Escherichia coli ynfB UPF0482 protein YnfB

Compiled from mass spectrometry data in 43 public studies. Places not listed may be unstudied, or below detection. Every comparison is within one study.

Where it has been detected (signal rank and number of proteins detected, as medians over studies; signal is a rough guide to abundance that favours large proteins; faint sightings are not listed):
  cultured cells (Escherichia coli with Escherichia virus T7) [no. 1000 of 2700 (1 study)]
  cultured cells (Escherichia coli with Escherichia phage hildybeyeler) [no. 980 of 2400 (1 study)]
  cultured cells [no. 900 of 1900 (34 studies, middle half 660 to 1100)]
  biofilm [no. 1200 of 2100 (2 studies, 1000 to 1400)]

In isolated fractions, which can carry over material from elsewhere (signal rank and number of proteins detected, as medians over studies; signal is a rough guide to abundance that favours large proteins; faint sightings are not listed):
  cultured cells, insoluble fraction [no. 160 of 2000 (2 studies, 79 to 240)]
  cultured cells, extracellular vesicles [no. 110 of 580 (1 study)]
  cultured cells, Tris/SDS-soluble fraction [no. 130 of 650 (1 study)]
  cultured cells, membrane vesicles, gradient fraction 10 [no. 190 of 1100 (1 study)]
  cultured cells, membrane vesicles [no. 240 of 1500 (1 study)]
  cultured cells, membrane vesicles, gradient fraction 8 [no. 330 of 2000 (1 study)]
  cultured cells, membrane vesicles, gradient fraction 11 [no. 340 of 1900 (1 study)]
  cultured cells, membranes [no. 350 of 1600 (2 studies, 180 to 520)]
  cultured cells, membrane vesicles, gradient fraction 7 [no. 500 of 2000 (1 study)]

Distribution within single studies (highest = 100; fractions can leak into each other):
  fractions of cultured cells: membrane vesicles 100, membrane vesicles, gradient fraction 8 94, membrane vesicles, gradient fraction 10 93, membrane vesicles, gradient fraction 11 75, down to membrane vesicles, gradient fraction 2 5
  fractions of cultured cells: Tris/SDS-soluble fraction 100

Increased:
  CP4-57 prophage deletion vs wild type, both with pMW118 vector — Escherichia coli BW25113 cultures carrying the pMW118 vector — 1.5-fold (n=3)
  CP4-57 prophage deletion vs wild type, mid-log in LB — Escherichia coli MG1655 cultures — 1.7-fold (n=3)
  ssrA deletion vs wild type, mid-log in LB — Escherichia coli MG1655 cultures — 1.7-fold (n=3)
  editing-deficient IleRS vs wild-type IleRS, both with clpB deletion and valine added — Escherichia coli K-12 cells — 2.1-fold (n=4)
  valine added vs no addition, editing-deficient IleRS — Escherichia coli K-12 cells — 1.7-fold (n=4)
  norvaline added vs no addition, editing-deficient IleRS — Escherichia coli K-12 cells — 1.9-fold (n=4)
  90 min outgrowth vs stationary phase (0 min) — Escherichia coli K-12 cells growing in LB — 2.1-fold (n=2)
  sdsR deletion vs wild type — Escherichia coli K-12 MG1655 cells grown in Gutnick minimal medium and nitrogen-starved for 24 h — 1.6-fold (n=3)
  evolved K4Me1 vs K4e parental strain, during mevalonate production — engineered formatotrophic Escherichia coli K4 strains carrying the mevalonate pathway plasmid — 2.6-fold (n=4)
  evolved K4Me2 vs K4e parental strain, during mevalonate production — engineered formatotrophic Escherichia coli K4 strains carrying the mevalonate pathway plasmid — 2.4-fold (n=4)
  K4M* strain vs K4e parental strain — engineered formatotrophic Escherichia coli K4 strains — 2.6-fold (n=3)
  evolved K4Me1 vs K4e parental strain — engineered formatotrophic Escherichia coli K4 strains — 4-fold (n=3)
  evolved K4Me2 vs K4e parental strain — engineered formatotrophic Escherichia coli K4 strains — 3.6-fold (n=3)
  0.05 mM IPTG vs no IPTG, phaB plasmid — engineered E. coli strain MX203 cultures — 2.1-fold (n=3)
  tsp deletion vs wild type — Escherichia coli K-12 MG1655 cells in late stationary phase LB culture — 1.6-fold (n=3)

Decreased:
  aerobic vs anaerobic growth, wild type — uropathogenic Escherichia coli CFT073 cells grown in MOPS glucose minimal medium — 1.6-fold (n=3)
  early stationary phase vs exponential phase — OOPS interphase (protein-RNA adducts) from UV-cross-linked Escherichia coli K-12 DH5α cells grown in M9LB medium — 1.7-fold (n=3)

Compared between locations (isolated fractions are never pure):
  Tris/SDS-soluble fraction vs Tris-soluble fraction — Escherichia coli K-12 MG1655 cells grown in LB to early stationary phase — quantified only in SDS-soluble (n=3)